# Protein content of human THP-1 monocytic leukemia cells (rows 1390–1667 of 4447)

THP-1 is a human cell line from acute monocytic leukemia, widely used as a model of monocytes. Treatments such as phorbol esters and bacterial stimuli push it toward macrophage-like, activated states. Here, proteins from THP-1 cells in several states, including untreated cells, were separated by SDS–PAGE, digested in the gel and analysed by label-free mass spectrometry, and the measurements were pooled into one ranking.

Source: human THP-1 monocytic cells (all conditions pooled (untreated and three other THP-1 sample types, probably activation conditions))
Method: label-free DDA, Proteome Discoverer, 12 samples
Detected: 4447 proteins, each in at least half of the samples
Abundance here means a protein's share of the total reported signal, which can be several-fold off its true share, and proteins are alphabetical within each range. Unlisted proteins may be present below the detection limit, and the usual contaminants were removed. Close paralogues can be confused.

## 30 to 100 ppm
gene	protein_name
AAK1	AP2-associated protein kinase 1
ABCD3	ATP-binding cassette sub-family D member 3
ABCF2	ATP-binding cassette sub-family F member 2
ABHD10	Palmitoyl-protein thioesterase ABHD10, mitochondrial
ABHD16A	Phosphatidylserine lipase ABHD16A
ACOT9	Acyl-coenzyme A thioesterase 9, mitochondrial
AGL	Glycogen debranching enzyme
AK1	Adenylate kinase isoenzyme 1
ALDH18A1	Delta-1-pyrroline-5-carboxylate synthase
ALG5	Dolichyl-phosphate beta-glucosyltransferase
APOOL	MICOS complex subunit MIC27
ARHGAP17	Rho GTPase-activating protein 17
ARL1	ADP-ribosylation factor-like protein 1
ARRB1	Beta-arrestin-1
ATG16L1	Autophagy-related protein 16-1
ATP13A1	Endoplasmic reticulum transmembrane helix translocase
ATP6V0A1	V-type proton ATPase 116 kDa subunit a 1
ATP6V1D	V-type proton ATPase subunit D
ATP6V1G1	V-type proton ATPase subunit G 1
AURKB	Aurora kinase B
B2M	Beta-2-microglobulin
BOLA2	BolA-like protein 2
BPNT1	3'(2'),5'-bisphosphate nucleotidase 1
CARS1	Cysteine--tRNA ligase, cytoplasmic
CARS2	Probable cysteine--tRNA ligase, mitochondrial
CASP1	Caspase-1
CAST	Calpastatin
CBFB	Core-binding factor subunit beta
CD70	CD70 antigen
CDK5	Cyclin-dependent kinase 5
CDK5RAP3	CDK5 regulatory subunit-associated protein 3
CDKN2C	Cyclin-dependent kinase 4 inhibitor C
CERS2	Ceramide synthase 2
CHID1	Chitinase domain-containing protein 1
CIRBP	Cold-inducible RNA-binding protein
CISD2	CDGSH iron-sulfur domain-containing protein 2
CLASP2	CLIP-associating protein 2
CLINT1	Clathrin interactor 1
CLPP	ATP-dependent Clp protease proteolytic subunit, mitochondrial
CLUH	Clustered mitochondria protein homolog
CNOT9	CCR4-NOT transcription complex subunit 9
COPS2	COP9 signalosome complex subunit 2
COPS5	COP9 signalosome complex subunit 5
COPS6	COP9 signalosome complex subunit 6
COQ8A	Atypical kinase COQ8A, mitochondrial
CPM	Carboxypeptidase M
CSNK2B	Casein kinase II subunit beta
CSTF1	Cleavage stimulation factor subunit 1
CSTF2	Cleavage stimulation factor subunit 2
CUL2	Cullin-2
CZIB	CXXC motif containing zinc binding protein
DAP3	Small ribosomal subunit protein mS29
DDX23	Probable ATP-dependent RNA helicase DDX23
DDX60	Probable ATP-dependent RNA helicase DDX60
DENND3	DENN domain-containing protein 3
DENR	Density-regulated protein
DERA	Deoxyribose-phosphate aldolase
DERL1	Derlin-1
DHRS7	Dehydrogenase/reductase SDR family member 7
DIABLO	Diablo IAP-binding mitochondrial protein
DNAJA2	DnaJ homolog subfamily A member 2
DNAJC8	DnaJ homolog subfamily C member 8
DNAJC9	DnaJ homolog subfamily C member 9
DNASE2	Deoxyribonuclease-2-alpha
DNMT1	DNA (cytosine-5)-methyltransferase 1
DNPEP	Aspartyl aminopeptidase
DOCK10	Dedicator of cytokinesis protein 10
DOK3	Docking protein 3
DRG1	Developmentally-regulated GTP-binding protein 1
DTNA	Dystrobrevin alpha
DYNC1LI1	Cytoplasmic dynein 1 light intermediate chain 1
EBNA1BP2	Probable rRNA-processing protein EBP2
EIF2B4	Translation initiation factor eIF2B subunit delta
EIF3H	Eukaryotic translation initiation factor 3 subunit H
EIF4A2	Eukaryotic initiation factor 4A-II
ENO2	Gamma-enolase
EPHX1	Epoxide hydrolase 1
EPS15	Epidermal growth factor receptor substrate 15
FAM120A	Constitutive coactivator of PPAR-gamma-like protein 1
FKBP2	Peptidyl-prolyl cis-trans isomerase FKBP2
FKBP5	Peptidyl-prolyl cis-trans isomerase FKBP5
FMNL1	Formin-like protein 1
FNTA	Protein farnesyltransferase/geranylgeranyltransferase type-1 subunit alpha
GATD3B	Putative glutamine amidotransferase-like class 1 domain-containing protein 3B, mitochondrial
GCN1	Stalled ribosome sensor GCN1
GGCT	Gamma-glutamylcyclotransferase
GGH	Gamma-glutamyl hydrolase
GIT2	ARF GTPase-activating protein GIT2
GLIPR2	Golgi-associated plant pathogenesis-related protein 1
GMFB	Glia maturation factor beta
GMIP	GEM-interacting protein
GNAI3	Guanine nucleotide-binding protein G(i) subunit alpha-3
GNB1	Guanine nucleotide-binding protein G(I)/G(S)/G(T) subunit beta-1
GNL3	Guanine nucleotide-binding protein-like 3
GOT1	Aspartate aminotransferase, cytoplasmic
GYS1	Glycogen [starch] synthase, muscle
HDHD2	Haloacid dehalogenase-like hydrolase domain-containing protein 2
HERC4	Probable E3 ubiquitin-protein ligase HERC4
HMGCS1	Hydroxymethylglutaryl-CoA synthase, cytoplasmic
IFIT2	Interferon-induced protein with tetratricopeptide repeats 2
IFITM1	Interferon-induced transmembrane protein 1
IFT25	Intraflagellar transport protein 25 homolog
IKBKB	Inhibitor of nuclear factor kappa-B kinase subunit beta
IRGQ	Immunity-related GTPase family Q protein
ISOC1	Isochorismatase domain-containing protein 1
KCTD12	BTB/POZ domain-containing protein KCTD12
KPNA2	Importin subunit alpha-1
KPNA4	Importin subunit alpha-3
KYAT3	Kynurenine--oxoglutarate transaminase 3
LACTB	Serine beta-lactamase-like protein LACTB, mitochondrial
LAMTOR3	Ragulator complex protein LAMTOR3
LNPEP	Leucyl-cystinyl aminopeptidase
LSM2	U6 snRNA-associated Sm-like protein LSm2
LSM6	U6 snRNA-associated Sm-like protein LSm6
LSM7	U6 snRNA-associated Sm-like protein LSm7
LSM8	U6 snRNA-associated Sm-like protein LSm8
MAP2K1	Dual specificity mitogen-activated protein kinase kinase 1
MAP4	Microtubule-associated protein 4
MBNL1	Muscleblind-like protein 1
MEF2D	Myocyte-specific enhancer factor 2D
MICOS13	MICOS complex subunit MIC13
MOV10	Helicase MOV-10
MPC2	Mitochondrial pyruvate carrier 2
MRPL15	Large ribosomal subunit protein uL15m
MRPL37	Large ribosomal subunit protein mL37
MRPL45	Large ribosomal subunit protein mL45
MRPS23	Small ribosomal subunit protein mS23
MRPS34	Small ribosomal subunit protein mS34
MSRA	Mitochondrial peptide methionine sulfoxide reductase
MTHFD1L	Monofunctional C1-tetrahydrofolate synthase, mitochondrial
MTX3	Metaxin-3
MYBBP1A	Myb-binding protein 1A
MYG1	MYG1 exonuclease
NAA10	N-alpha-acetyltransferase 10
NAA50	N-alpha-acetyltransferase 50
NANS	N-acetylneuraminate-9-phosphate synthase
NDUFA4	Cytochrome c oxidase subunit NDUFA4
NDUFA5	NADH dehydrogenase [ubiquinone] 1 alpha subcomplex subunit 5
NDUFAB1	Acyl carrier protein, mitochondrial
NDUFB4	NADH dehydrogenase [ubiquinone] 1 beta subcomplex subunit 4
NDUFS8	NADH dehydrogenase [ubiquinone] iron-sulfur protein 8, mitochondrial
NDUFV2	NADH dehydrogenase [ubiquinone] flavoprotein 2, mitochondrial
NFKB1	Nuclear factor NF-kappa-B p105 subunit
NFKB2	Nuclear factor NF-kappa-B p100 subunit
NIPSNAP1	Protein NipSnap homolog 1
NUP107	Nuclear pore complex protein Nup107
NUP205	Nuclear pore complex protein Nup205
OSBP	Oxysterol-binding protein 1
OTULINL	Inactive ubiquitin thioesterase OTULINL
OXSR1	Serine/threonine-protein kinase OSR1
PAFAH1B3	Platelet-activating factor acetylhydrolase IB subunit alpha1
PAIP1	Polyadenylate-binding protein-interacting protein 1
PARP10	Protein mono-ADP-ribosyltransferase PARP10
PARP9	Protein mono-ADP-ribosyltransferase PARP9
PAXX	Protein PAXX
PBDC1	Protein PBDC1
PCYOX1	Prenylcysteine oxidase 1
PDAP1	28 kDa heat- and acid-stable phosphoprotein
PDS5A	Sister chromatid cohesion protein PDS5 homolog A
PEPD	Xaa-Pro dipeptidase
PES1	Pescadillo homolog
PEX11B	Peroxisomal membrane protein 11B
PGRMC1	Membrane-associated progesterone receptor component 1
PGRMC2	Membrane-associated progesterone receptor component 2
PIN1	Peptidyl-prolyl cis-trans isomerase NIMA-interacting 1
PITRM1	Presequence protease, mitochondrial
PKN1	Serine/threonine-protein kinase N1
PLAA	Phospholipase A-2-activating protein
PLD4	5'-3' exonuclease PLD4
PLOD1	Procollagen-lysine,2-oxoglutarate 5-dioxygenase 1
PLRG1	Pleiotropic regulator 1
PLXNB2	Plexin-B2
PMPCA	Mitochondrial-processing peptidase subunit alpha
PNN	Pinin
PPID	Peptidyl-prolyl cis-trans isomerase D
PRPF4	U4/U6 small nuclear ribonucleoprotein Prp4
PSMB7	Proteasome subunit beta type-7
PSMD5	26S proteasome non-ATPase regulatory subunit 5
PTBP3	Polypyrimidine tract-binding protein 3
PTPN11	Tyrosine-protein phosphatase non-receptor type 11
PTPN12	Tyrosine-protein phosphatase non-receptor type 12
PTPRE	Receptor-type tyrosine-protein phosphatase epsilon
PYCR2	Pyrroline-5-carboxylate reductase 2
RAB1A	Ras-related protein Rab-1A
RAB32	Ras-related protein Rab-32
RAB35	Ras-related protein Rab-35
RAB3GAP1	Rab3 GTPase-activating protein catalytic subunit
RAD21	Double-strand-break repair protein rad21 homolog
RAD23A	UV excision repair protein RAD23 homolog A
RAD50	DNA repair protein RAD50
RAVER1	Ribonucleoprotein PTB-binding 1
RBM4	RNA-binding protein 4
RBM8A	RNA-binding protein 8A
RFC4	Replication factor C subunit 4
RFC5	Replication factor C subunit 5
RGS19	Regulator of G-protein signaling 19
RNASEH2C	Ribonuclease H2 subunit C
RP2	Protein XRP2
RPL29	Large ribosomal subunit protein eL29
RPL37A	Large ribosomal subunit protein eL43
RPRD1B	Regulation of nuclear pre-mRNA domain-containing protein 1B
RPS15	Small ribosomal subunit protein uS19
RRAGC	Ras-related GTP-binding protein C
RRBP1	Ribosome-binding protein 1
RRM1	Ribonucleoside-diphosphate reductase large subunit
RRS1	Ribosome biogenesis regulatory protein homolog
RTN3	Reticulon-3
S100A10	Protein S100-A10
SATB1	DNA-binding protein SATB1
SBDS	Ribosome maturation protein SBDS
SCAMP2	Secretory carrier-associated membrane protein 2
SCAMP3	Secretory carrier-associated membrane protein 3
SEC61B	Protein transport protein Sec61 subunit beta
SEPTIN7	Septin-7
SF3A2	Splicing factor 3A subunit 2
SLC1A4	Neutral amino acid transporter A
SLC25A12	Electrogenic aspartate/glutamate antiporter SLC25A12, mitochondrial
SLC25A19	Mitochondrial thiamine pyrophosphate carrier
SLC25A20	Mitochondrial carnitine/acylcarnitine carrier protein
SLC2A1	Solute carrier family 2, facilitated glucose transporter member 1
SMARCA2	SWI/SNF-related matrix-associated actin-dependent regulator of chromatin subfamily A member 2
SMARCC1	SWI/SNF complex subunit SMARCC1
SNTB1	Beta-1-syntrophin
SNX12	Sorting nexin-12
SNX27	Sorting nexin-27
SNX5	Sorting nexin-5
SNX9	Sorting nexin-9
SPAG9	C-Jun-amino-terminal kinase-interacting protein 4
SPR	Sepiapterin reductase
SRGAP2	SLIT-ROBO Rho GTPase-activating protein 2
STIM1	Stromal interaction molecule 1
STING1	Stimulator of interferon genes protein
STK4	Serine/threonine-protein kinase 4
STXBP3	Syntaxin-binding protein 3
SUCLA2	Succinate--CoA ligase [ADP-forming] subunit beta, mitochondrial
SUGT1	Protein SGT1 homolog
SUMF2	Inactive C-alpha-formylglycine-generating enzyme 2
SUN2	SUN domain-containing protein 2
SURF4	Surfeit locus protein 4
SWAP70	Switch-associated protein 70
SYMPK	Symplekin
TBCE	Tubulin-specific chaperone E
TBL1XR1	F-box-like/WD repeat-containing protein TBL1XR1
TDRD7	Tudor domain-containing protein 7
TM9SF3	Transmembrane 9 superfamily member 3
TMED2	Transmembrane emp24 domain-containing protein 2
TMED5	Transmembrane emp24 domain-containing protein 5
TNFAIP2	Tumor necrosis factor alpha-induced protein 2
TNFAIP8L2	Tumor necrosis factor alpha-induced protein 8-like protein 2
TNPO3	Transportin-3
TNS3	Tensin-3
TOLLIP	Toll-interacting protein
TOMM70	Mitochondrial import receptor subunit TOM70
TP53RK	EKC/KEOPS complex subunit TP53RK
TRA2A	Transformer-2 protein homolog alpha
TRAPPC11	Trafficking protein particle complex subunit 11
TRIP13	Pachytene checkpoint protein 2 homolog
TRMT10C	tRNA methyltransferase 10 homolog C
TSNAX	Translin-associated protein X
TUBB2B	Tubulin beta-2B chain
TXNDC17	Thioredoxin domain-containing protein 17
U2SURP	U2 snRNP-associated SURP motif-containing protein
UBAP2L	Ubiquitin-associated protein 2-like
UBE2L6	Ubiquitin/ISG15-conjugating enzyme E2 L6
UFD1	Ubiquitin recognition factor in ER-associated degradation protein 1
UNC45A	Protein unc-45 homolog A
UQCRQ	Cytochrome b-c1 complex subunit 8
UROD	Uroporphyrinogen decarboxylase
USP10	Ubiquitin carboxyl-terminal hydrolase 10
USP4	Ubiquitin carboxyl-terminal hydrolase 4
VPS25	Vacuolar protein-sorting-associated protein 25
VRK1	Serine/threonine-protein kinase VRK1
WASF2	Actin-binding protein WASF2
WASHC4	WASH complex subunit 4
WASHC5	WASH complex subunit 5
WDR82	WD repeat-containing protein 82
XPO5	Exportin-5
ZNF207	BUB3-interacting and GLEBS motif-containing protein ZNF207